## Alkylglycerol diet and plasma lipids in male mice with dilated cardiomyopathy

Male mice carrying a cardiac-specific transgene that causes dilated cardiomyopathy were fed standard chow or chow with 1.5% alkylglycerols for 16 weeks, starting at 10 weeks of age. Alkylglycerols are ether-linked glycerol lipids that the body converts into ether phospholipids and plasmalogens, which are depleted in this disease model. Plasma was taken at 26 weeks and its lipids measured by targeted LC-MS/MS.

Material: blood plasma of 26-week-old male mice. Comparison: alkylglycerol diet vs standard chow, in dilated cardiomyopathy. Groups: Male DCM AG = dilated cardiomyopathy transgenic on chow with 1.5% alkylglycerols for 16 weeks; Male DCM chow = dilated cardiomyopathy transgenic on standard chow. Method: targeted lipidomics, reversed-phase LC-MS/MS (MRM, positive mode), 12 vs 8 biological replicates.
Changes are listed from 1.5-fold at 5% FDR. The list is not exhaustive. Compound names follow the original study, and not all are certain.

Of 510 compounds tested, 70 were higher and 168 lower in “Male DCM AG” than in “Male DCM chow”.

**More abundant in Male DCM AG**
PC O-18:0/22:6: 19×, 12/12 agree; PE O-18:1/18:2: 12×, 12/12 agree; PC O-18:0/18:2: 12×, 12/12 agree; PC P-18:0/22:5: 11×, 12/12 agree; LPC O-18:0: 11×, 12/12 agree; PC O-16:0/20:3: 8.5×, 12/12 agree; PE O-16:0/18:2: 8.2×, 12/12 agree; PC O-34:2: 8×, 12/12 agree; PE O-18:1/22:6: 7.9×, 12/12 agree; PC O-18:1/18:2: 7.4×, 12/12 agree; PE O-16:0/20:4: 6.8×, 12/12 agree; PC O-18:0/18:1: 6.7×, 12/12 agree; PC O-18:1/18:1: 6.2×, 12/12 agree.
PC O-18:0/20:4: 5.6×, 12/12 agree; PC O-32:1: 5.5×, 12/12 agree; PE O-16:0/20:3: 4.9×, 12/12 agree; PE O-36:5: 4.9×, 12/12 agree; PC O-16:0/16:0: 4.6×, 12/12 agree; PC O-16:0/22:6: 4.5×, 12/12 agree; PE O-38:5: 4.5×, 12/12 agree; PC P-18:0/22:6: 4.4×, 12/12 agree; PC P-18:1/22:6: 4.4×, 12/12 agree; LPC O-16:0: 4.4×, 12/12 agree; PC P-18:0/18:2: 4.3×, 12/12 agree; PE O-16:0/22:6: 3.8×, 12/12 agree; PC O-42:7: 3.7×, 12/12 agree.
PE O-34:1: 3.7×, 12/12 agree; PC O-40:5: 3.7×, 12/12 agree; TG O-54:4: 3.6×, 12/12 agree; SM 39:1;O2: 3.3×, 12/12 agree; PC O-34:1: 3.2×, 12/12 agree; SM 37:1;O2: 3.2×, 12/12 agree; PC P-18:1/18:1: 3.1×, 12/12 agree; PE P-18:1/22:6: 3×, 12/12 agree; PC P-42:5: 2.9×, 12/12 agree; PE O-16:0/22:4: 2.8×, 12/12 agree; PE P-18:0/18:2: 2.7×, 12/12 agree; PC O-36:5: 2.7×, 12/12 agree; PE P-18:0/22:6: 2.7×, 12/12 agree.
PC O-16:0/18:0: 2.7×, 12/12 agree; PC P-36:3: 2.6×, 12/12 agree; PC P-16:0/22:6: 2.6×, 12/12 agree; LPC O-20:0: 2.6×, 12/12 agree; PE P-18:1/18:2: 2.6×, 12/12 agree; PE O-18:0/20:4: 2.6×, 12/12 agree; LPC P-18:0: 2.6×, 12/12 agree; LPC P-18:1: 2.5×, 12/12 agree; PE O-18:0/22:6: 2.5×, 12/12 agree; PC P-38:5: 2.5×, 12/12 agree; PC O-40:7: 2.4×, 12/12 agree; TG O-54:3: 2.4×, 12/12 agree; PE P-16:0/18:2: 2.3×, 10/12 agree.
LPC O-18:1: 2.3×, 12/12 agree; PC O-16:0/20:4: 2.3×, 12/12 agree; SM 41:0;O2: 2.3×, 12/12 agree; PE P-16:0/20:3: 2.3×, 12/12 agree; TG O-50:2: 2.3×, 12/12 agree; SM 38:1;O2: 2.2×, 10/12 agree; PE P-16:0/22:6: 2.1×, 11/12 agree; HexCer 18:1;O2/20:0: 2.1×, 11/12 agree; PC O-32:2: 2×, 12/12 agree; SM 18:0;O2/22:0: 2×, 11/12 agree; PC P-18:0/20:4: 2×, 12/12 agree; TG O-52:2: 1.8×, 12/12 agree; LPC O-22:1: 1.8×, 12/12 agree.
TG O-50:1: 1.8×, 11/12 agree; PC O-42:6: 1.7×, 12/12 agree; SM 38:3;O2: 1.6×, 10/12 agree; Hex3Cer 18:1;O2/22:0: 1.6×, 10/12 agree; LPC P-16:0: 1.5×, 12/12 agree.

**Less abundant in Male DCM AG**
Cer 18:2;O2/24:1: 5.2×, 12/12 agree; Cer 17:1;O2/24:1: 3.9×, 12/12 agree; PE P-20:0/18:1: 3.5×, 12/12 agree; Cer 18:2;O2/24:0: 3.5×, 12/12 agree; PE 18:0_18:1: 3.2×, 12/12 agree; PI 18:0_18:1: 3.2×, 12/12 agree; PE 18:1_18:1: 3.2×, 12/12 agree; PC 42:3: 3×, 12/12 agree; PC 44:4: 3×, 12/12 agree; Cer 18:1;O2/24:1: 3×, 12/12 agree; PC 44:5: 2.9×, 12/12 agree; PG 34:1: 2.8×, 12/12 agree; PE P-20:1/20:4: 2.8×, 12/12 agree; PC O-44:6: 2.8×, 12/12 agree; PI 18:1_18:2: 2.7×, 12/12 agree; PG 36:1: 2.7×, 12/12 agree; PE P-20:0/20:4: 2.7×, 12/12 agree; PC 42:2: 2.6×, 12/12 agree; TG 50:4: 2.6×, 12/12 agree; Cer 18:2;O2/23:0: 2.5×, 12/12 agree; PI 36:2: 2.5×, 12/12 agree; Cer 18:1;O/24:1: 2.5×, 12/12 agree; PE 18:1_18:2: 2.5×, 12/12 agree; PA 36:3: 2.4×, 12/12 agree; PE 16:0_18:3: 2.4×, 11/12 agree; PC 18:2_18:2: 2.4×, 12/12 agree.
PI 17:0_18:1: 2.4×, 12/12 agree; PI 34:1: 2.4×, 12/12 agree; PE 17:0_18:1: 2.3×, 11/12 agree; PC 16:0_18:3: 2.3×, 12/12 agree; CE 18:3: 2.3×, 12/12 agree; PC O-46:8: 2.3×, 12/12 agree; PC 38:6: 2.3×, 12/12 agree; PG 36:2: 2.3×, 12/12 agree; PC 42:4: 2.3×, 12/12 agree; PI 17:0_18:2: 2.3×, 12/12 agree; PC 18:2_20:5: 2.3×, 12/12 agree; PI 38:5: 2.2×, 12/12 agree; PE P-20:0/18:2: 2.2×, 12/12 agree; LPC 18:3: 2.2×, 12/12 agree; TG 50:3: 2.2×, 12/12 agree; TG 52:5: 2.2×, 12/12 agree; TG 58:10: 2.2×, 11/12 agree; PC 18:1_18:2: 2.1×, 12/12 agree; PC 14:0_20:4: 2.1×, 11/12 agree; PC 34:5: 2.1×, 11/12 agree; PC 20:0_20:4: 2.1×, 12/12 agree; PA 36:1: 2.1×, 12/12 agree; PE 18:0_18:2: 2.1×, 12/12 agree; TG 56:9: 2.1×, 11/12 agree; PE 17:0_18:2: 2.1×, 11/12 agree; PC 44:12: 2.1×, 12/12 agree.
PE 16:0_20:3: 2×, 12/12 agree; HexCer 18:1;O2/24:1: 2×, 12/12 agree; CE 18:2;O: 2×, 12/12 agree; Cer 17:1;O2/24:0: 2×, 12/12 agree; TG 58:9: 2×, 12/12 agree; TG 54:1: 2×, 12/12 agree; DG 18:2_20:4: 2×, 11/12 agree; PC 40:8: 2×, 12/12 agree; LPC 26:0: 2×, 12/12 agree; PE 15-MHDA_18:2: 2×, 11/12 agree; PC 18:0_22:5: 2×, 12/12 agree; PC 42:5: 2×, 12/12 agree; LPE 18:1: 2×, 12/12 agree; PI 20:0_20:4: 2×, 12/12 agree; PC 42:10: 2×, 12/12 agree; PE 20:0_20:4: 2×, 12/12 agree; PC 16:0_18:0: 2×, 12/12 agree; PE 16:0_18:1: 2×, 11/12 agree; PC 38:2: 1.9×, 12/12 agree; PA 36:4: 1.9×, 12/12 agree; PC 33:2: 1.9×, 11/12 agree; PC 18:1_18:1: 1.9×, 12/12 agree; PI 16:0_16:0: 1.9×, 12/12 agree; PA 36:2: 1.9×, 12/12 agree; LPC 22:1: 1.9×, 12/12 agree; PE P-18:1/22:4: 1.9×, 12/12 agree.
PA 34:1: 1.9×, 12/12 agree; TG 52:1: 1.9×, 12/12 agree; PC 18:0_18:1: 1.9×, 12/12 agree; TG 54:4: 1.9×, 12/12 agree; PC 18:0_22:4: 1.8×, 12/12 agree; PC O-42:8: 1.8×, 11/12 agree; PI 16:0_20:4: 1.8×, 12/12 agree; PI 16:0_16:1: 1.8×, 12/12 agree; TG 50:1: 1.8×, 12/12 agree; PI 17:0_20:4: 1.8×, 12/12 agree; LPI 18:2: 1.8×, 12/12 agree; PC 15:0_20:4: 1.8×, 11/12 agree; PC P-16:0/14:0: 1.8×, 12/12 agree; PC 42:9: 1.8×, 12/12 agree; TG 50:0: 1.8×, 12/12 agree; PC 16:0_16:0: 1.8×, 12/12 agree; PC 16:0_20:5: 1.8×, 12/12 agree; PC 33:0: 1.8×, 12/12 agree; TG 54:7: 1.8×, 11/12 agree; LPC O-24:1: 1.8×, 12/12 agree; PC 17:0_18:2: 1.8×, 12/12 agree; Cer 18:1;O2/24:0: 1.8×, 12/12 agree; PC 16:1_20:4: 1.7×, 11/12 agree; Cer 17:1;O2/22:0: 1.7×, 11/12 agree; LPE 18:2: 1.7×, 12/12 agree; SM 42:3: 1.7×, 12/12 agree.
PC 18:0_18:2: 1.7×, 12/12 agree; TG 50:2: 1.7×, 11/12 agree; PC 32:2: 1.7×, 11/12 agree; PE 38:5: 1.7×, 12/12 agree; PC 35:5: 1.7×, 11/12 agree; PC 38:5: 1.7×, 12/12 agree; TG 53:2: 1.7×, 11/12 agree; PC 18:0_20:4: 1.7×, 12/12 agree; TG 52:4: 1.7×, 11/12 agree; PC 15-MHDA_18:1: 1.7×, 12/12 agree; TG 54:2: 1.7×, 12/12 agree; PC 42:7: 1.7×, 11/12 agree; PC 42:6: 1.7×, 12/12 agree; PC 42:8: 1.7×, 12/12 agree; PC 36:6: 1.7×, 11/12 agree; PC 34:2;O: 1.7×, 11/12 agree; Cer 18:2;O2/22:0: 1.7×, 12/12 agree; PE 16:0_16:0: 1.7×, 12/12 agree; PE 18:0_22:4: 1.7×, 11/12 agree; SM 44:3;O2: 1.6×, 11/12 agree; PC 14:0_22:6: 1.6×, 11/12 agree; PE 16:1_18:2: 1.6×, 11/12 agree; PE 15-MHDA_22:6: 1.6×, 12/12 agree; PE 16:1_20:4: 1.6×, 12/12 agree; HexCer 18:1;O2/24:0: 1.6×, 11/12 agree; PC 15-MHDA_18:2: 1.6×, 11/12 agree.
PE P-18:0/22:4: 1.6×, 12/12 agree; PI 16:0_20:3: 1.6×, 12/12 agree; TG 54:5: 1.6×, 12/12 agree; PC 17:0_18:1: 1.6×, 12/12 agree; TG 51:2: 1.6×, 12/12 agree; PC P-15:0/20:4: 1.6×, 12/12 agree; DG 18:1_20:4: 1.6×, 11/12 agree; PC 14:0_16:0: 1.6×, 12/12 agree; PE 16:0_18:2: 1.6×, 10/12 agree; Cer 18:1;O/24:0: 1.6×, 12/12 agree; PC O-42:4: 1.6×, 12/12 agree; PI 18:0_22:4: 1.6×, 11/12 agree; TG 54:0: 1.6×, 11/12 agree; TG 48:3: 1.6×, 12/12 agree; Cer 17:1;O2/23:0: 1.6×, 12/12 agree; PC 15-MHDA_20:4: 1.6×, 12/12 agree; FA 18:3: 1.6×, 12/12 agree; PC 31:0: 1.6×, 12/12 agree; PC 16:1_18:2: 1.6×, 10/12 agree; PI 38:6: 1.6×, 12/12 agree; DG 18:2_22:6: 1.6×, 12/12 agree; TG 51:1: 1.6×, 12/12 agree; TG 51:0: 1.5×, 11/12 agree; PE 18:0_20:4: 1.5×, 11/12 agree; PC 31:1: 1.5×, 11/12 agree; PC 17:1_18:2: 1.5×, 11/12 agree.
PE 16:0_20:4: 1.5×, 11/12 agree; TG 54:6: 1.5×, 12/12 agree; PC 15:0_20:3: 1.5×, 11/12 agree; PE 16:0_20:5: 1.5×, 10/12 agree; PC 17:0_20:4: 1.5×, 12/12 agree; Cer 18:0;O/24:1: 1.5×, 12/12 agree; CE 22:4: 1.5×, 12/12 agree; TG 58:8: 1.5×, 12/12 agree; TG 48:2: 1.5×, 12/12 agree; LPC 24:0: 1.5×, 12/12 agree; PC 33:1: 1.5×, 11/12 agree; DG 18:1_22:5: 1.5×, 11/12 agree.

Ether PC, PE and lyso-PC species with O-16:0, O-18:0 or O-18:1 chains make up most of the increases. Several ceramides are lower, including Cer 18:2;O2/24:1, Cer 18:1;O2/24:1 and Cer 18:2;O2/24:0. Lower values are also seen for a number of diacyl PE, PI and PG species.